Title: PS 32:0

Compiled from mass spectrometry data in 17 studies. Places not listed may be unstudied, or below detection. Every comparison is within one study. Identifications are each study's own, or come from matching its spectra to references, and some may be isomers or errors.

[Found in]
* liver (Mus musculus); 3 studies
* BT-549 cells (Homo sapiens); 1 study
* esophagus (Homo sapiens); 1 study
* glioblastoma stem cells (Homo sapiens); 1 study
* adrenal gland (Mus musculus); 1 study
* testis (Mus musculus); 1 study
* epididymal adipose tissue (Mus musculus); 1 study
* skeletal muscle (Mus musculus); 1 study
* kidney (Mus musculus); 1 study
* entorhinal cortex (Mus musculus); 1 study
* primary visual cortex (Mus musculus); 1 study
* cortical neurons (Mus musculus); 1 study
* lung airways (Mus musculus); 1 study
* brain (Mus musculus); 1 study
* bone marrow myeloid cells (Mus musculus); 1 study
* CD4+ T cells (Mus musculus); 1 study

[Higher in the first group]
* Th17 conditions vs no added cytokines, wild type — in vitro differentiated CD4+ T cells from wild-type C57BL/6 mice — 19x (n=3)
* house dust mite sensitization vs saline, filtered air — microdissected lung airways of adult male BALB/c mice — 2.1x (n=8)

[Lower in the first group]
* spt deletion vs wild type — Bacteroides thetaiotaomicron VPI-5482 cultures grown in minimal medium with lactose — 1.6x (n=3)
* esophageal adenocarcinoma vs healthy normal esophagus — esophageal biopsy tissue from patients — 3.5x (n=10)
* CMPD1 (25 µM, 14 days) persister cells vs untreated parent cells — human RKI1 patient-derived glioblastoma stem cells — 3.6x (n=3)
* high cholesterol/high fat diet vs normal diet, both wild type — thioglycollate-elicited peritoneal macrophages of male mice — 1.6x (n=9)
* high cholesterol/high fat diet vs normal diet, both Ldlr knockout — thioglycollate-elicited peritoneal macrophages of male mice — 1.8x (n=9)